Cer 44:2;O2

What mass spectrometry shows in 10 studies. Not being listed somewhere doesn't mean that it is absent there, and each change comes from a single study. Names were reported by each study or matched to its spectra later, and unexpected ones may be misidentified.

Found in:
skeletal muscle (Danio rerio)  1 study
tongue (Homo sapiens)  1 study
22Rv1 cells (Homo sapiens)  1 study
BE(2) cells (Homo sapiens)  1 study
CHLA-122 cells (Homo sapiens)  1 study
CHLA-15 cells (Homo sapiens)  1 study
MIA PaCa-2 cells (Homo sapiens)  1 study
frontal cortex (Homo sapiens)  1 study
liver (Mus musculus)  1 study
blood serum (Rattus norvegicus)  1 study
liver (Rattus norvegicus)  1 study
blood plasma (Rattus norvegicus)  1 study

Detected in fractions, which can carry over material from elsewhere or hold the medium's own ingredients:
frontal cortex, extracellular vesicles (Homo sapiens)  1 study

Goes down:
liver of pregnant mice at gestational day 17; LPS (5 h) vs vehicle: 1.7-fold (n=7)